CDC20 (WD_REPEATS_REGION domain-containing protein), Gallus gallus [Q5ZI36]

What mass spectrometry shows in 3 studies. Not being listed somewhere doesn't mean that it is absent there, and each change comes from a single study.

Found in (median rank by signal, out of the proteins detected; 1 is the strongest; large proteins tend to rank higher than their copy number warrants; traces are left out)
* DT40 cells [#860 of 4100 (1 study)]
* midbrain [#3600 of 5800 (1 study)]

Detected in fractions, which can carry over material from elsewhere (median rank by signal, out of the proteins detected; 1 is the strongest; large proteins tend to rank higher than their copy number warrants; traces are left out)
* DT40 cells, chromatin [#540 of 4200 (1 study)]

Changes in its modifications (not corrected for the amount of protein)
* S113 phosphorylation (Q5ZI36): diapause (cold storage at 16 °C for about a week) vs fresh, in chicken embryos (blastoderm): 1.4x lower (n=3)
* S113 phosphorylation (Q5ZI36): 4 h incubation at 37.8 °C vs diapause, in chicken embryos (blastoderm): 1.5x higher (n=3)
* S77 phosphorylation (Q5ZI36): cold storage at 16 °C for 1 day vs fresh, in chicken embryos (blastoderm): 1.5x lower (n=3)
* S77 phosphorylation (Q5ZI36): diapause (cold storage at 16 °C for about a week) vs fresh, in chicken embryos (blastoderm): 1.8x lower (n=3)
* S77 phosphorylation (Q5ZI36): 4 h incubation at 37.8 °C vs diapause, in chicken embryos (blastoderm): 1.4x higher (n=3)